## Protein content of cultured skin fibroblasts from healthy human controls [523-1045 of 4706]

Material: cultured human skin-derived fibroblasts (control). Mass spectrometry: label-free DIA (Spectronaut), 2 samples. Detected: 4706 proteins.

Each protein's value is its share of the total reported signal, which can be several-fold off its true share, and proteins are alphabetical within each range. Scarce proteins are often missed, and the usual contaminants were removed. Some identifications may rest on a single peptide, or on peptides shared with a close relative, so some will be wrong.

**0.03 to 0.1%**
  ACAA2
  ACP1
  AGO1
  APMAP
  APRT
  ATP6V1A
  CAPG
  COL6A3
  DHX9
  HNRNPA1
  MACROH2A1
  OAT
  P3H1
  PARK7
  PSMA3
  QARS1
  RSU1
  SEC13
  SF3B3
  TPM1
  TUBB3
  USP5
  VWA8

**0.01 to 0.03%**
  ABCE1
  ABHD14B
  ACAT1
  ACO2
  ACOT9
  ADD1
  AHNAK2
  AHSA1
  AIMP2
  AK2
  AKAP11
  AKAP9
  AKR1A1
  AKR7A2
  ALDH18A1
  ALDH1L2
  ALDH3A2
  ALDH7A1
  ALDH9A1
  ANTXR1
  AP1B1
  AP1M1
  AP3B1
  AP3D1
  APEH
  API5
  APPL2
  ARHGAP17
  ARL1
  ARL3
  ARL6IP5
  ARPC1A
  ARPC5L
  ASNS
  ATIC
  ATP2A2
  ATP2B4
  ATP5F1C
  ATP5ME
  ATP5MG
  ATP5PB
  ATP5PD
  ATP6V0D1
  BAG2
  BANF1
  BAX
  BCAP31
  BCKDHB
  BGN
  BOLA2
  BPHL
  BSG
  BST1
  BTF3
  BUB3
  BZW1
  BZW2
  C1orf198
  CACYBP
  CAD
  CAMK2D
  CAPRIN1
  CARM1
  CD151
  CDC37L1
  CDIPT
  CDV3
  CEPT1
  CIRBP
  CIT
  CLTA
  CLTB
  CNDP2
  CNIH4
  CNN1
  COL8A1
  COLGALT1
  COMT
  COPE
  COPG2
  COPS8
  CORO1B
  COX4I1
  COX5B
  CPNE3
  CRIP1
  CRIP2
  CRK
  CSDE1
  CTHRC1
  CTNNA1
  CTNNA2
  CTNNB1
  CTNND1
  CUTA
  CYB5B
  CYC1
  CYCS
  CYFIP1
  DAB2
  DAZAP1
  DBNL
  DCTD
  DDB1
  DDT
  DDX1
  DDX17
  DDX39B
  DDX3X
  DDX3Y
  DDX6
  DECR1
  DEK
  DHX15
  DLST
  DNAJA2
  DNM1L
  DPM1
  DPYSL3
  DPYSL5
  DYNC1LI2
  ECHS1
  ECPAS
  EEA1
  EFTUD2
  EHD3
  EHD4
  EIF2S2
  EIF3A
  EIF3D
  EIF3E
  EIF3F
  EIF3H
  EIF3K
  EIF3L
  EIF4A3
  EIF4B
  EIF4E
  EIF4G1
  EIF4G2
  EIF5
  EIF5B
  ELAVL1
  ELOVL5
  EMC1
  EMC6
  EMD
  ENAH
  ENG
  EPHX1
  EPRS1
  ERC1
  ERGIC1
  ERP44
  ESYT2
  ETF1
  ETHE1
  EWSR1
  EZR
  F10
  FABP3
  FAM120A
  FARSB
  FERMT2
  FGF2
  FH
  FKBP3
  FKBP4
  FLII
  FTL
  FUS
  G3BP2
  GART
  GBP1
  GCLM
  GCN1
  GDI1
  GET3
  GFUS
  GLOD4
  GLRX3
  GLT8D2
  GLUD1
  GMFB
  GMPS
  GNA11
  GNS
  GOT1
  GOT2
  GPS1
  GRHPR
  GSPT1
  GSR
  GSS
  GSTM2
  GTPBP4
  H2AC21
  HACD3
  HARS1
  HCFC2
  HERC4
  HEXB
  HGS
  HMGB1
  HMGCS1
  HNRNPA0
  HNRNPDL
  HNRNPF
  HNRNPH3
  HNRNPR
  HNRNPUL2
  HP1BP3
  HSD17B12
  HSD17B4
  HSPB8
  HSPH1
  HYOU1
  IDH1
  IDH2
  IGFBP3
  ILK
  IRF2BP1
  ITGA2
  ITGA5
  ITGAV
  JPT2
  KARS1
  KHDRBS1
  KPNA2
  LACTB
  LAMP2
  LAP3
  LARS1
  LGALS8
  LIMA1
  LMNB1
  LMNB2
  LOX
  LPP
  LPXN
  LRP1
  LRPPRC
  M6PR
  MAGED2
  MAN1B1
  MAP1S
  MAPK1
  MAPRE1
  MARCKS
  MARS1
  MAT2A
  MATR3
  MCTS1
  MDN1
  MMP14
  MOGS
  MOXD1
  MRC2
  MRTO4
  MTDH
  MYH10
  MYLK
  MYO1B
  NAMPT
  NANS
  NAP1L4
  NCLN
  NDUFA13
  NDUFA4
  NDUFS1
  NME1
  NMT1
  NONO
  NOP56
  NPEPPS
  NPTN
  NSF
  NTAN1
  NUCB1
  NUDC
  NUDT21
  NUP155
  NUTF2
  OLA1
  OTUB1
  P3H3
  PABPC1
  PABPC4
  PAFAH1B1
  PAICS
  PAK2
  PALLD
  PALM2AKAP2
  PARVA
  PCYOX1
  PDAP1
  PDCD6
  PDHA1
  PDLIM1
  PDLIM2
  PDLIM4
  PDLIM5
  PDXK
  PEA15
  PEPD
  PEX5
  PFKP
  PGM1
  PGM3
  PGRMC1
  PI4KA
  PMM2
  PNP
  PODXL
  PON2
  PPIC
  PPIH
  PPL
  PPM1F
  PPP1CA
  PPP1CB
  PPP1R14B
  PPP1R7
  PPP3CB
  PRKAR2A
  PRPF8
  PRR14L
  PRRC1
  PRTFDC1
  PSMA5
  PSMA7
  PSMB3
  PSMB4
  PSMB5
  PSMC3
  PSMC4
  PSMC5
  PSMC6
  PSMD1
  PSMD11
  PSMD12
  PSMD13
  PSMD14
  PSMD2
  PSMD3
  PSMD5
  PSMD7
  PSMD8
  PSME2
  PTGR1
  PTPA
  PUF60
  PYGB
  RAB10
  RAB11B
  RAB14
  RAB1A
  RAB1B
  RAB22A
  RAB2A
  RAB3B
  RAB5A
  RABGGTA
  RABL3
  RAC1
  RALY
  RANGAP1
  RBM14
  RBM3
  RDX
  RECQL
  RER1
  REXO2
  RFT1
  RNPEP
  RNPS1
  RPL10
  RPL13A
  RPL26
  RPL32
  RPL35A
  RPL37A
  RPS15
  RPS17
  RPS27L
  RPS29
  RPS5
  RRAS2
  RTCB
  RTN3
  S100A16
  SBDS
  SCARB2
  SDHB
  SEC11A
  SEC22B
  SEC23A
  SEC24A
  SEC24D
  SERPINB1
  SETD3
  SF3B1
  SF3B2
  SFXN1
  SGCD
  SH3GL1
  SLC25A11
  SLC25A6
  SLC7A1
  SMAP2
  SMG1
  SMPD4
  SNRPA
  SNRPB2
  SNRPD1
  SNRPD2
  SNRPE
  SNRPF
  SNTB2
  SNU13
  SNX6
  SPARC
  SPCS2
  SPCS3
  SPRYD7
  SRI
  SRP14
  SRPRA
  SRPRB
  SRSF7
  SSB
  SSR3
  SSRP1
  STAU1
  STRAP
  STX7
  SUB1
  SUMO1
  SURF4
  SYNE3
  TARDBP
  TAX1BP3
  TBC1D15
  TBCA
  TBCB
  TIMP3
  TMED10
  TMED9
  TMEM109
  TMEM263
  TMEM33
  TMEM43
  TMEM97
  TMOD3
  TMX1
  TMX3
  TNKS1BP1
  TOMM40
  TPD52L1
  TPM3
  TPP1
  TPT1
  TRA2B
  TRIM28
  TSPO
  TTN
  TUBA1C
  TUSC3
  TWF1
  TWF2
  TXNL1
  U2SURP
  UAP1
  UBA2
  UBAP2L
  UBE2I
  UBE2K
  UBE2M
  UBE2V2
  UBFD1
  UCHL1
  UFM1
  UGGT1
  UPF1
  UQCRC1
  USO1
  VAPA
  VARS1
  VASP
  VDAC3
  VPS26A
  VPS29
  VTA1
  XPO1
  XRCC5
  YIF1A
  YIF1B
  YKT6
  YWHAG
  ZMPSTE24